**TG 18:0_18:1_18:2**

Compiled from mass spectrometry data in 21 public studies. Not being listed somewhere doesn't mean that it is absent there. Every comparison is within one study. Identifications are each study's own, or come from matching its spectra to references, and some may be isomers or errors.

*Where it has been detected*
- blood plasma (Homo sapiens): 3 studies
- basal ganglia (Mus musculus): 2 studies
- cerebellum (Mus musculus): 2 studies
- cerebral cortex (Mus musculus): 2 studies
- hippocampus (Mus musculus): 2 studies
- hypothalamus (Mus musculus): 2 studies
- medulla (Mus musculus): 2 studies
- midbrain (Mus musculus): 2 studies
- olfactory bulb (Mus musculus): 2 studies
- pons (Mus musculus): 2 studies
- thalamus (Mus musculus): 2 studies
- blood serum (Mus musculus): 2 studies
- whole organism (Caenorhabditis elegans): 1 study
- head (Drosophila melanogaster): 1 study
- latex (Hevea brasiliensis): 1 study
- latex (Hevea guianensis): 1 study
- latex (Hevea pauciflora): 1 study
- latex (Hevea spruceana): 1 study
- dedifferentiated liposarcoma cells (Homo sapiens): 1 study
- jejunum lumen (Homo sapiens): 1 study
- intestinal lumen (Homo sapiens): 1 study
- stool (Homo sapiens): 1 study
- white adipose tissue (Homo sapiens): 1 study
- adrenal gland (Mus musculus): 1 study
- brown adipose tissue (Mus musculus): 1 study
- eye (Mus musculus): 1 study
- feces (Mus musculus): 1 study
- kidney (Mus musculus): 1 study
- liver (Mus musculus): 1 study
- small intestine (Mus musculus): 1 study
- testis (Mus musculus): 1 study
- white adipose tissue (Mus musculus): 1 study
- blood plasma (Mus musculus): 1 study
- blood serum (Mus musculus with Toxoplasma gondii): 1 study
- inguinal adipose tissue (Mus musculus): 1 study
- perigonadal adipose tissue (Mus musculus): 1 study
- mPDAC1 cells (Mus musculus): 1 study
- pancreatic tumor cancer cells (Mus musculus): 1 study
- pancreatic cancer cells (Mus musculus): 1 study
- perigonadal white adipose tissue (Mus musculus): 1 study
- blood plasma (Rattus norvegicus): 1 study

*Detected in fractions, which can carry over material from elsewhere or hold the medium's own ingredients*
- heart, mitochondria (Mus musculus): 1 study
- blood plasma, lipoprotein fractions (Mus musculus): 1 study

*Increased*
- blood plasma of adult human donors | Alport syndrome vs healthy control | 1.8-fold (n=20)
- blood plasma of adult human donors | diabetic kidney disease vs healthy control | 1.8-fold (n=15)
- liver of 8-10 week old male C57BL/6J mice | Fads2 knockout vs wild type | 2.4-fold (n=3)
- mouse mPDAC1 pancreatic cancer cells cultured in TIFM (tumor interstitial fluid medium) | tung oil-BSA vs fatty acid-free BSA, cells in TIFM | 1.9-fold (n=3)

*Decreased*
- KrasG12D; Trp53-null mouse pancreatic ductal adenocarcinoma cells (mPDAC1) cultured in RPMI-1640 | lipid-depleted vs lipid-replete serum, in RPMI | 2.7-fold (n=3)
- KrasG12D; Trp53-null mouse pancreatic ductal adenocarcinoma cells (mPDAC1) cultured in TIFM | lipid-depleted vs lipid-replete serum, in TIFM | 6.9-fold (n=3)
- KrasG12D; Trp53-null mouse pancreatic ductal adenocarcinoma cells (mPDAC1) cultured in TIFM supplemented with 1.149 mM arginine | lipid-depleted vs lipid-replete serum, in TIFM + arginine | 2.7-fold (n=3)

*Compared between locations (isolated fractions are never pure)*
- brain regions of 92-week-old wild-type C57BL/6N mice | hippocampus vs cerebral cortex | 1.6-fold higher (n=16)